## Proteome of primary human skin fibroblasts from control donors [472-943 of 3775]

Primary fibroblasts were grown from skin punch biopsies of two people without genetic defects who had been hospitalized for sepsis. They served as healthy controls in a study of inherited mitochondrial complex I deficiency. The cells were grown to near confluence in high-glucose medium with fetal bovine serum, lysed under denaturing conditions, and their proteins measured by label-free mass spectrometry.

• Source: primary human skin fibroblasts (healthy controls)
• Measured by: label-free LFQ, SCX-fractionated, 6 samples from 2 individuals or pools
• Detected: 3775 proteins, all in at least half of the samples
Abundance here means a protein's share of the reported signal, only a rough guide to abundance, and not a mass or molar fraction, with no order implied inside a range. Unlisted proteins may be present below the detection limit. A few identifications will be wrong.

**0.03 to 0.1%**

| symbol | protein name |
| --- | --- |
| ALDOC | Fructose-bisphosphate aldolase C |
| ATOX1 | Copper transport protein ATOX1 |
| CAT | Catalase |
| CEP170 | Centrosomal protein of 170 kDa |
| COPB1 | Coatomer subunit beta |
| DYNLRB1/DYNLRB2 | Dynein light chain roadblock-type 1 |
| EIF2S2 | Eukaryotic translation initiation factor 2 subunit 2 |
| ERH | Enhancer of rudimentary homolog |
| ESD | S-formylglutathione hydrolase |
| ETFA | Electron transfer flavoprotein subunit alpha, mitochondrial |
| FAM114A1 | Protein NOXP20 |
| FAM120A | Constitutive coactivator of PPAR-gamma-like protein 1 |
| FBLN2 | Fibulin-2 |
| FH | Fumarate hydratase, mitochondrial |
| FUBP1 | Far upstream element-binding protein 1 |
| G6PD | Glucose-6-phosphate 1-dehydrogenase |
| GLG1 | Golgi apparatus protein 1 |
| H2AZ2/H2AZ1 | Histone H2A.V |
| HK1 | Hexokinase-1 |
| HNRNPAB | Heterogeneous nuclear ribonucleoprotein A/B |
| LRP1 | Prolow-density lipoprotein receptor-related protein 1 |
| MAPRE1 | Microtubule-associated protein RP/EB family member 1 |
| NONO | Non-POU domain-containing octamer-binding protein |
| P4HA2 | Prolyl 4-hydroxylase subunit alpha-2 |
| PDAP1 | 28 kDa heat- and acid-stable phosphoprotein |
| PGM3 | Phosphoacetylglucosamine mutase |
| PICALM | Phosphatidylinositol-binding clathrin assembly protein |
| PSMC5 | 26S proteasome regulatory subunit 8 |
| PSME1 | Proteasome activator complex subunit 1 |
| RAC1/RAC3 | Ras-related C3 botulinum toxin substrate 1 |
| RAD23B | UV excision repair protein RAD23 homolog B |
| RAI14 | Ankycorbin |
| RAP1B/RAP1BL | Ras-related protein Rap-1b |
| RECK | Reversion-inducing cysteine-rich protein with Kazal motifs |
| RPL18A | Large ribosomal subunit protein eL20 |
| RPL26 | Large ribosomal subunit protein uL24 |
| RPLP1 | Large ribosomal subunit protein P1 |
| SERPINE2 | Glia-derived nexin |
| SH3GL1 | Endophilin-A2 |
| SNRPD3 | Small nuclear ribonucleoprotein Sm D3 |
| TMOD3 | Tropomodulin-3 |
| UAP1 | UDP-N-acetylhexosamine pyrophosphorylase |
| UBAP2L | Ubiquitin-associated protein 2-like |
| UBE2I | SUMO-conjugating enzyme UBC9 |
| USP14 | Ubiquitin carboxyl-terminal hydrolase 14 |
| XRCC5 | X-ray repair cross-complementing protein 5 |

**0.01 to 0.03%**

| gene name | name |
| --- | --- |
| ABCE1 | ATP-binding cassette sub-family E member 1 |
| ACADVL | Very long-chain specific acyl-CoA dehydrogenase, mitochondrial |
| ACAT1 | Acetyl-CoA acetyltransferase, mitochondrial |
| ACAT2 | Acetyl-CoA acetyltransferase, cytosolic |
| ACIN1 | Apoptotic chromatin condensation inducer in the nucleus |
| ACOT7 | Cytosolic acyl coenzyme A thioester hydrolase |
| ACTR1A | Alpha-centractin |
| ADAMTSL1 | ADAMTS-like protein 1 |
| ADD1 | Alpha-adducin |
| ADK | Adenosine kinase |
| AGFG1 | Arf-GAP domain and FG repeat-containing protein 1 |
| AHCY | Adenosylhomocysteinase |
| AIMP1 | Aminoacyl tRNA synthase complex-interacting multifunctional protein 1 |
| AIMP2 | Aminoacyl tRNA synthase complex-interacting multifunctional protein 2 |
| AIP | AH receptor-interacting protein |
| AK2 | Adenylate kinase 2, mitochondrial |
| AK3 | GTP:AMP phosphotransferase AK3, mitochondrial |
| AKR1A1 | Aldo-keto reductase family 1 member A1 |
| ALDH18A1 | Delta-1-pyrroline-5-carboxylate synthase |
| ALDH7A1 | Alpha-aminoadipic semialdehyde dehydrogenase |
| ALDH9A1 | 4-trimethylaminobutyraldehyde dehydrogenase |
| ALYREF | THO complex subunit 4 |
| ANP32A | Acidic leucine-rich nuclear phosphoprotein 32 family member A |
| ANP32B | Acidic leucine-rich nuclear phosphoprotein 32 family member B |
| ANXA4 | Annexin A4 |
| ANXA7 | Annexin A7 |
| AP2A1 | AP-2 complex subunit alpha-1 |
| APEX1 | DNA repair nuclease/redox regulator APEX1 |
| APPL2 | DCC-interacting protein 13-beta |
| ARCN1 | Coatomer subunit delta |
| ARFGAP1 | ADP-ribosylation factor GTPase-activating protein 1 |
| ARHGAP1 | Rho GTPase-activating protein 1 |
| ARHGAP18 | Rho GTPase-activating protein 18 |
| ARL3 | ADP-ribosylation factor-like protein 3 |
| ARPC2 | Actin-related protein 2/3 complex subunit 2 |
| ARPC3 | Actin-related protein 2/3 complex subunit 3 |
| ARPC4 | Actin-related protein 2/3 complex subunit 4 |
| ASPH | Aspartyl/asparaginyl beta-hydroxylase |
| ATL3 | Atlastin-3 |
| ATP5PO | ATP synthase peripheral stalk subunit OSCP, mitochondrial |
| ATXN2L | Ataxin-2-like protein |
| B2M | Beta-2-microglobulin |
| BAG3 | BAG family molecular chaperone regulator 3 |
| BCLAF1 | Bcl-2-associated transcription factor 1 |
| BICD2 | Protein bicaudal D homolog 2 |
| BLVRB | Flavin reductase (NADPH) |
| BSG | Basigin |
| BTF3 | Transcription factor BTF3 |
| BUB3 | Mitotic checkpoint protein BUB3 |
| CAMK2D | Calcium/calmodulin-dependent protein kinase type II subunit delta |
| CAND1 | Cullin-associated NEDD8-dissociated protein 1 |
| CAPN2 | Calpain-2 catalytic subunit |
| CARHSP1 | Calcium-regulated heat-stable protein 1 |
| CARS1 | Cysteine--tRNA ligase, cytoplasmic |
| CAV1 | Caveolin-1 |
| CBX5 | Chromobox protein homolog 5 |
| CCAR2 | Cell cycle and apoptosis regulator protein 2 |
| CD109 | CD109 antigen |
| CD248 | Endosialin |
| CDC42 | Cell division control protein 42 homolog |
| CDC5L | Cell division cycle 5-like protein |
| CHCHD3 | MICOS complex subunit MIC19 |
| CIRBP | Cold-inducible RNA-binding protein |
| CKAP5 | Cytoskeleton-associated protein 5 |
| CLIP1 | CAP-Gly domain-containing linker protein 1 |
| CLTA | Clathrin light chain A |
| CLTB | Clathrin light chain B |
| CMPK1 | UMP-CMP kinase |
| CNDP2 | Cytosolic non-specific dipeptidase |
| COL5A1 | Collagen alpha-1(V) chain |
| COL6A2 | Collagen alpha-2(VI) chain |
| COPS2 | COP9 signalosome complex subunit 2 |
| COPS4 | COP9 signalosome complex subunit 4 |
| CORO1B | Coronin-1B |
| COX6B1 | Cytochrome c oxidase subunit 6B1 |
| CRTAP | Cartilage-associated protein |
| CRYAB | Alpha-crystallin B chain |
| CS | Citrate synthase, mitochondrial |
| CSDE1 | Cold shock domain-containing protein E1 |
| CTNND1 | Catenin delta-1 |
| CUTA | Protein CutA |
| DARS1 | Aspartate--tRNA ligase, cytoplasmic |
| DCTN4 | Dynactin subunit 4 |
| DDAH1 | N(G),N(G)-dimethylarginine dimethylaminohydrolase 1 |
| DDAH2 | Putative hydrolase DDAH2 |
| DDOST | Dolichyl-diphosphooligosaccharide--protein glycosyltransferase 48 kDa subunit |
| DDX19B | ATP-dependent RNA helicase DDX19B |
| DDX3X | ATP-dependent RNA helicase DDX3X |
| DDX6 | Probable ATP-dependent RNA helicase DDX6 |
| DECR1 | 2,4-dienoyl-CoA reductase [(3E)-enoyl-CoA-producing], mitochondrial |
| DEK | Protein DEK |
| DENR | Density-regulated protein |
| DHX9 | ATP-dependent RNA helicase A |
| DIAPH1 | Protein diaphanous homolog 1 |
| DLD | Dihydrolipoyl dehydrogenase, mitochondrial |
| DNAJA1 | DnaJ homolog subfamily A member 1 |
| DNAJB11 | DnaJ homolog subfamily B member 11 |
| DNAJB4 | DnaJ homolog subfamily B member 4 |
| DNM2 | Dynamin-2 |
| DSP | Desmoplakin |
| DUT | Deoxyuridine 5'-triphosphate nucleotidohydrolase, mitochondrial |
| DYNC1I2 | Cytoplasmic dynein 1 intermediate chain 2 |
| DYNLL1 | Dynein light chain 1, cytoplasmic |
| ECHS1 | Enoyl-CoA hydratase, mitochondrial |
| ECI2 | Enoyl-CoA delta isomerase 2 |
| EFTUD2 | 116 kDa U5 small nuclear ribonucleoprotein component |
| EHD4 | EH domain-containing protein 4 |
| EIF2A | Eukaryotic translation initiation factor 2A |
| EIF2S1 | Eukaryotic translation initiation factor 2 subunit 1 |
| EIF2S3/EIF2S3B | Eukaryotic translation initiation factor 2 subunit 3 |
| EIF3A | Eukaryotic translation initiation factor 3 subunit A |
| EIF3C/EIF3CL | Eukaryotic translation initiation factor 3 subunit C |
| EIF3D | Eukaryotic translation initiation factor 3 subunit D |
| EIF3E | Eukaryotic translation initiation factor 3 subunit E |
| EIF3G | Eukaryotic translation initiation factor 3 subunit G |
| EIF3H | Eukaryotic translation initiation factor 3 subunit H |
| EIF3I | Eukaryotic translation initiation factor 3 subunit I |
| EIF3J | Eukaryotic translation initiation factor 3 subunit J |
| EIF3K | Eukaryotic translation initiation factor 3 subunit K |
| EIF3L | Eukaryotic translation initiation factor 3 subunit L |
| EIF4E | Eukaryotic translation initiation factor 4E |
| EIF4G2 | Eukaryotic translation initiation factor 4 gamma 2 |
| EIF4H | Eukaryotic translation initiation factor 4H |
| EIF5B | Eukaryotic translation initiation factor 5B |
| ELAVL1 | ELAV-like protein 1 |
| ELN | Elastin |
| ELOC | Elongin-C |
| EMILIN1 | EMILIN-1 |
| EPB41L3 | Erythrocyte membrane protein band 4.1 like 3 |
| ERP44 | Endoplasmic reticulum resident protein 44 |
| ESYT1 | Extended synaptotagmin-1 |
| ETFB | Electron transfer flavoprotein subunit beta |
| EZR | Ezrin |
| FBLIM1 | Filamin-binding LIM protein 1 |
| FEN1 | Flap endonuclease 1 |
| FERMT2 | Fermitin family homolog 2 |
| FKBP4 | Peptidyl-prolyl cis-trans isomerase FKBP4 |
| FLII | Protein flightless-1 homolog |
| FSTL1 | Follistatin-related protein 1 |
| FTH1 | Ferritin heavy chain |
| FUBP3 | Far upstream element-binding protein 3 |
| G3BP2 | Ras GTPase-activating protein-binding protein 2 |
| GART | Trifunctional purine biosynthetic protein adenosine-3 |
| GBE1 | 1,4-alpha-glucan-branching enzyme |
| GCN1 | Stalled ribosome sensor GCN1 |
| GFPT1 | Glutamine--fructose-6-phosphate aminotransferase [isomerizing] 1 |
| GLIPR2 | Golgi-associated plant pathogenesis-related protein 1 |
| GLO1 | Lactoylglutathione lyase |
| GLOD4 | Glyoxalase domain-containing protein 4 |
| GLRX3 | Glutaredoxin-3 |
| GLS | Glutaminase kidney isoform, mitochondrial |
| GNAI2 | Guanine nucleotide-binding protein G(i) subunit alpha-2 |
| GNB1 | Guanine nucleotide-binding protein G(I)/G(S)/G(T) subunit beta-1 |
| GNG12 | Guanine nucleotide-binding protein G(I)/G(S)/G(O) subunit gamma-12 |
| GNPNAT1 | Glucosamine 6-phosphate N-acetyltransferase |
| GOLGA3 | Golgin subfamily A member 3 |
| GOLGB1 | Golgin subfamily B member 1 |
| GOT2 | Aspartate aminotransferase, mitochondrial |
| GPD2 | Glycerol-3-phosphate dehydrogenase, mitochondrial |
| GRPEL1 | GrpE protein homolog 1, mitochondrial |
| GSTK1 | Glutathione S-transferase kappa 1 |
| H3-7 | Histone H3-7 |
| H3C1 | Histone H3.1 |
| HADH | Hydroxyacyl-coenzyme A dehydrogenase, mitochondrial |
| HCFC1 | Host cell factor 1 |
| HDGFL2 | Hepatoma-derived growth factor-related protein 2 |
| HERC4 | Probable E3 ubiquitin-protein ligase HERC4 |
| HEXB | Beta-hexosaminidase subunit beta |
| HIBADH | 3-hydroxyisobutyrate dehydrogenase, mitochondrial |
| HMGB2 | High mobility group protein B2 |
| HMGN1 | Non-histone chromosomal protein HMG-14 |
| HNRNPA0 | Heterogeneous nuclear ribonucleoprotein A0 |
| HNRNPF | Heterogeneous nuclear ribonucleoprotein F |
| HNRNPUL1 | Heterogeneous nuclear ribonucleoprotein U-like protein 1 |
| HPRT1 | Hypoxanthine-guanine phosphoribosyltransferase |
| HSD17B4 | Peroxisomal multifunctional enzyme type 2 |
| HSDL2 | Hydroxysteroid dehydrogenase-like protein 2 |
| IARS1 | Isoleucine--tRNA ligase, cytoplasmic |
| IARS2 | Isoleucine--tRNA ligase, mitochondrial |
| IDH1 | Isocitrate dehydrogenase [NADP] cytoplasmic |
| IGF2BP2 | Insulin-like growth factor 2 mRNA-binding protein 2 |
| ILF2 | Interleukin enhancer-binding factor 2 |
| ILK | Scaffold protein ILK |
| ITGA2 | Integrin alpha-2 |
| ITGAV | Integrin alpha-V |
| JPT1 | Jupiter microtubule associated homolog 1 |
| KANK2 | KN motif and ankyrin repeat domain-containing protein 2 |
| KARS1 | Lysine--tRNA ligase |
| KHDRBS1 | KH domain-containing, RNA-binding, signal transduction-associated protein 1 |
| KPNA2 | Importin subunit alpha-1 |
| LARP1 | La-related protein 1 |
| LARS1 | Leucine--tRNA ligase, cytoplasmic |
| LIMCH1 | LIM and calponin homology domains-containing protein 1 |
| LIMS1 | LIM and senescent cell antigen-like-containing domain protein 1 |
| LMAN1 | Protein ERGIC-53 |
| LMCD1 | LIM and cysteine-rich domains protein 1 |
| LOX | Protein-lysine 6-oxidase |
| LPXN | Leupaxin |
| LRPAP1 | Alpha-2-macroglobulin receptor-associated protein |
| LRPPRC | Leucine-rich PPR motif-containing protein, mitochondrial |
| LRRC47 | Leucine-rich repeat-containing protein 47 |
| LRRFIP1 | Leucine-rich repeat flightless-interacting protein 1 |
| LRRFIP2 | Leucine-rich repeat flightless-interacting protein 2 |
| MACF1 | Microtubule-actin cross-linking factor 1, isoforms 1/2/3/4/5 |
| MAP1LC3B/MAP1LC3B2 | Microtubule-associated protein 1 light chain 3 beta |
| MAP2K3 | Dual specificity mitogen-activated protein kinase kinase 3 |
| MAPK1 | Mitogen-activated protein kinase 1 |
| MAT2A | S-adenosylmethionine synthase isoform type-2 |
| MBNL1 | Muscleblind-like protein 1 |
| MCFD2 | Multiple coagulation factor deficiency protein 2 |
| MCM4 | DNA replication licensing factor MCM4 |
| MCTS1 | Malignant T-cell-amplified sequence 1 |
| METAP1 | Methionine aminopeptidase 1 |
| MPRIP | Myosin phosphatase Rho-interacting protein |
| MTAP | S-methyl-5'-thioadenosine phosphorylase |
| MTDH | Protein LYRIC |
| MYO1B | Unconventional myosin-Ib |
| NANS | N-acetylneuraminate-9-phosphate synthase |
| NAP1L4 | Nucleosome assembly protein 1-like 4 |
| NAPA | Alpha-soluble NSF attachment protein |
| NARS1 | Asparagine--tRNA ligase, cytoplasmic |
| NDRG1 | Protein NDRG1 |
| NEK7 | Serine/threonine-protein kinase Nek7 |
| NES | Nestin |
| NIBAN2 | Protein Niban 2 |
| NPEPPS | Puromycin-sensitive aminopeptidase |
| NQO1 | NAD(P)H dehydrogenase [quinone] 1 |
| NR3C1 | Glucocorticoid receptor |
| NRBP1 | Nuclear receptor-binding protein |
| NSF | Vesicle-fusing ATPase |
| NSFL1C | NSFL1 cofactor p47 |
| NUCB1 | Nucleobindin-1 |
| NUCB2 | Nucleobindin-2 |
| NUDC | Nuclear migration protein nudC |
| NUDT21 | Cleavage and polyadenylation specificity factor subunit 5 |
| NUDT5 | ADP-sugar pyrophosphatase |
| NUTF2 | Nuclear transport factor 2 |
| OLA1 | Obg-like ATPase 1 |
| OSTF1 | Osteoclast-stimulating factor 1 |
| P3H1 | Prolyl 3-hydroxylase 1 |
| PABPC4 | Polyadenylate-binding protein 4 |
| PACSIN2 | Protein kinase C and casein kinase substrate in neurons protein 2 |
| PAICS | Bifunctional phosphoribosylaminoimidazole carboxylase/phosphoribosylaminoimidazole succinocarboxamide synthetase |
| PALLD | Palladin |
| PARP1 | Poly [ADP-ribose] polymerase 1 |
| PARVA | Alpha-parvin |
| PCMT1 | Protein-L-isoaspartate(D-aspartate) O-methyltransferase |
| PDCD5 | Programmed cell death protein 5 |
| PDHB | Pyruvate dehydrogenase E1 component subunit beta, mitochondrial |
| PDIA5 | Protein disulfide-isomerase A5 |
| PDLIM4 | PDZ and LIM domain protein 4 |
| PFDN2 | Prefoldin subunit 2 |
| PFN2 | Profilin |
| PGLS | 6-phosphogluconolactonase |
| PGM1 | Phosphoglucomutase-1 |
| PGRMC2 | Membrane-associated progesterone receptor component 2 |
| PHB1 | Prohibitin 1 |
| PHPT1 | 14 kDa phosphohistidine phosphatase |
| PITPNB | Phosphatidylinositol transfer protein beta isoform |
| PITRM1 | Presequence protease, mitochondrial |
| PLOD1 | Procollagen-lysine,2-oxoglutarate 5-dioxygenase 1 |
| PML | Protein PML |
| PNP | Purine nucleoside phosphorylase |
| PODXL | Podocalyxin |
| POLD3 | DNA polymerase delta subunit 3 |
| PPFIBP1 | Liprin-beta-1 |
| PPP1CB | Serine/threonine-protein phosphatase PP1-beta catalytic subunit |
| PPP1R14B | Protein phosphatase 1 regulatory subunit 14B |
| PPP1R18 | Phostensin |
| PPP1R7 | Protein phosphatase 1 regulatory subunit 7 |
| PRDX2 | Peroxiredoxin-2 |
| PRDX4 | Peroxiredoxin-4 |
| PRKAR1A | cAMP-dependent protein kinase type I-alpha regulatory subunit |
| PRPS1 | Ribose-phosphate pyrophosphokinase 1 |
| PRRC2C | Protein PRRC2C |
| PSAT1 | Phosphoserine aminotransferase |
| PSMA2 | Proteasome subunit alpha type-2 |
| PSMA4 | Proteasome subunit alpha type-4 |
| PSMC1 | 26S proteasome regulatory subunit 4 |
| PSMC2 | 26S proteasome regulatory subunit 7 |
| PSMC4 | 26S proteasome regulatory subunit 6B |
| PSMC6 | 26S proteasome regulatory subunit 10B |
| PSMD1 | 26S proteasome non-ATPase regulatory subunit 1 |
| PSMD11 | 26S proteasome non-ATPase regulatory subunit 11 |
| PSMD3 | 26S proteasome non-ATPase regulatory subunit 3 |
| PSMD4 | 26S proteasome non-ATPase regulatory subunit 4 |
| PSMD6 | 26S proteasome non-ATPase regulatory subunit 6 |
| PSMD7 | 26S proteasome non-ATPase regulatory subunit 7 |
| PXN | Paxillin |
| QARS1 | Glutamine--tRNA ligase |
| RAB11B/RAB11A | Ras-related protein Rab-11B |
| RAB11FIP5 | Rab11 family-interacting protein 5 |
| RAB1A | Ras-related protein Rab-1A |
| RAB1B/RAB1C | Ras-related protein Rab-1B |
| RALY | RNA-binding protein Raly |
| RANBP2 | E3 SUMO-protein ligase RanBP2 |
| RANGAP1 | Ran GTPase-activating protein 1 |
| RBBP7 | Histone-binding protein RBBP7 |
| RBM3 | RNA-binding protein 3 |
| RCN2 | Reticulocalbin-2 |
| RDX | Radixin |
| RECQL | ATP-dependent DNA helicase Q1 |
| REXO2 | Oligoribonuclease, mitochondrial |
| RHOC | Rho-related GTP-binding protein RhoC |
| ROCK1 | Rho-associated protein kinase 1 |
| ROCK2 | Rho-associated protein kinase 2 |
| RPL15 | Large ribosomal subunit protein eL15 |
| RPL19 | Large ribosomal subunit protein eL19 |
| RPL31 | Large ribosomal subunit protein eL31 |
| RPL35A | Large ribosomal subunit protein eL33 |
| RPL36 | Large ribosomal subunit protein eL36 |
| RPL38 | Large ribosomal subunit protein eL38 |
| RPS10 | Small ribosomal subunit protein eS10 |
| RPS15 | Small ribosomal subunit protein uS19 |
| RPS27L | Ribosomal protein eS27-like |
| RSL1D1 | Ribosomal L1 domain-containing protein 1 |
| RUVBL1 | RuvB-like 1 |
| SARNP | SAP domain-containing ribonucleoprotein |
| SARS1 | Serine--tRNA ligase, cytoplasmic |
| SBDS | Ribosome maturation protein SBDS |
| SCFD1 | Sec1 family domain-containing protein 1 |
| SDHA | Succinate dehydrogenase [ubiquinone] flavoprotein subunit, mitochondrial |
| SDHB | Succinate dehydrogenase [ubiquinone] iron-sulfur subunit, mitochondrial |
| SEC13 | Protein SEC13 homolog |
| SEC22B | Vesicle-trafficking protein SEC22b |
| SEC23A | Protein transport protein Sec23A |
| SEC24D | Protein transport protein Sec24D |
| SERBP1 | SERPINE1 mRNA-binding protein 1 |
| SERPINB2 | Plasminogen activator inhibitor 2 |
| SERPINB6 | Serpin B6 |
| SERPINE1 | Plasminogen activator inhibitor 1 |
| SF1 | Splicing factor 1 |
| SF3A1 | Splicing factor 3A subunit 1 |
| SF3A3 | Splicing factor 3A subunit 3 |
| SF3B1 | Splicing factor 3B subunit 1 |
| SGTA | Small glutamine-rich tetratricopeptide repeat-containing protein alpha |
| SH2D4A | SH2 domain-containing protein 4A |
| SHMT2 | Serine hydroxymethyltransferase, mitochondrial |
| SKP1 | S-phase kinase-associated protein 1 |
| SLC25A5 | ADP/ATP translocase 2 |
| SLC25A6 | ADP/ATP translocase 3 |
| SLIT3 | Slit homolog 3 protein |
| SLK | STE20-like serine/threonine-protein kinase |
| SMAP | Small acidic protein |
| SMS | Spermine synthase |
| SNRPA | U1 small nuclear ribonucleoprotein A |
| SNRPC | U1 small nuclear ribonucleoprotein C |
| SNRPD2 | Small nuclear ribonucleoprotein Sm D2 |
| SNRPN/SNRPB | Small nuclear ribonucleoprotein-associated protein N |
| SNU13 | NHP2-like protein 1 |
| SNX1 | Sorting nexin-1 |
| SNX2 | Sorting nexin-2 |
| SNX3 | Sorting nexin-3 |
| SNX6 | Sorting nexin-6 |
| SPAG9 | C-Jun-amino-terminal kinase-interacting protein 4 |
| SPARC | SPARC |
| SPATS2L | SPATS2-like protein |
| SRM | Spermidine synthase |
| SRP14 | Signal recognition particle 14 kDa protein |
| SRP54 | Signal recognition particle subunit SRP54 |
| SRP72 | Signal recognition particle subunit SRP72 |
| SRP9 | Signal recognition particle 9 kDa protein |
| SRPRA | Signal recognition particle receptor subunit alpha |
| SRPRB | Signal recognition particle receptor subunit beta |
| SRRM2 | Serine/arginine repetitive matrix protein 2 |
| SRSF1 | Serine/arginine-rich splicing factor 1 |
| SRSF2 | Serine/arginine-rich splicing factor 2 |
| SRSF3 | Serine/arginine-rich splicing factor 3 |
| SRSF7 | Serine/arginine-rich splicing factor 7 |
| SRSF9 | Serine/arginine-rich splicing factor 9 |
| SSB | Lupus La protein |
| SSBP1 | Single-stranded DNA-binding protein, mitochondrial |
| STAT1 | Signal transducer and activator of transcription 1-alpha/beta |
| STAU1 | Double-stranded RNA-binding protein Staufen homolog 1 |
| STOML2 | Stomatin-like protein 2, mitochondrial |
| SUCLG2 | Succinate--CoA ligase [GDP-forming] subunit beta, mitochondrial |
| SUGT1 | Protein SGT1 homolog |
| SUMO2/SUMO4/SUMO3 | Small ubiquitin-related modifier 2 |
| SUPT16H | FACT complex subunit SPT16 |
| SYAP1 | Synapse-associated protein 1 |
| TAF15 | TATA-binding protein-associated factor 2N |
| TARS1 | Threonine--tRNA ligase 1, cytoplasmic |
| TAX1BP3 | Tax1-binding protein 3 |
| TCEA1 | Transcription elongation factor A protein 1 |
| TES | Testin |
| TFPI2 | Tissue factor pathway inhibitor 2 |
| TGM2 | Protein-glutamine gamma-glutamyltransferase 2 |
| THBS1 | Thrombospondin-1 |
| THRAP3 | Thyroid hormone receptor-associated protein 3 |
| THY1 | Thy-1 membrane glycoprotein |
| TLN2 | Talin-2 |
| TMED10 | Transmembrane emp24 domain-containing protein 10 |
| TMPO | Lamina-associated polypeptide 2, isoform alpha |
| TNKS1BP1 | 182 kDa tankyrase-1-binding protein |
| TNS1 | Tensin-1 |
| TOMM70 | Mitochondrial import receptor subunit TOM70 |
| TPR | Nucleoprotein TPR |
| TRIM25 | E3 ubiquitin/ISG15 ligase TRIM25 |
| TRIOBP | TRIO and F-actin-binding protein |
| TUBA1C | Tubulin alpha-1C chain |
| TUBB2B | Tubulin beta-2B chain |
| TWF1 | Twinfilin-1 |
| TWF2 | Twinfilin-2 |
| TXNDC12 | Thioredoxin domain-containing protein 12 |
| TXNDC17 | Thioredoxin domain-containing protein 17 |
| TXNRD1 | Thioredoxin reductase 1, cytoplasmic |
| UACA | Uveal autoantigen with coiled-coil domains and ankyrin repeats |
| UBA2 | SUMO-activating enzyme subunit 2 |
| UBA6 | Ubiquitin-like modifier-activating enzyme 6 |
| UBE2N/UBE2NL | Ubiquitin-conjugating enzyme E2 N |
| UBE2V1 | Ubiquitin-conjugating enzyme E2 variant 1 |
| UGGT1 | UDP-glucose:glycoprotein glucosyltransferase 1 |
| UPF1 | Regulator of nonsense transcripts 1 |
| UQCRC1 | Cytochrome b-c1 complex subunit 1, mitochondrial |
| UQCRC2 | Cytochrome b-c1 complex subunit 2, mitochondrial |
| UQCRFS1/UQCRFS1P1 | Cytochrome b-c1 complex subunit Rieske, mitochondrial |
| USO1 | General vesicular transport factor p115 |
| USP5 | Ubiquitin carboxyl-terminal hydrolase 5 |
| VAPA | Vesicle-associated membrane protein-associated protein A |
| VAPB | Vesicle-associated membrane protein-associated protein B/C |
| VARS1 | Valine--tRNA ligase |
| VASN | Vasorin |
| VASP | Vasodilator-stimulated phosphoprotein |
| VDAC3 | Non-selective voltage-gated ion channel VDAC3 |
| WARS1 | Tryptophan--tRNA ligase, cytoplasmic |
| YBX3 | Y-box-binding protein 3 |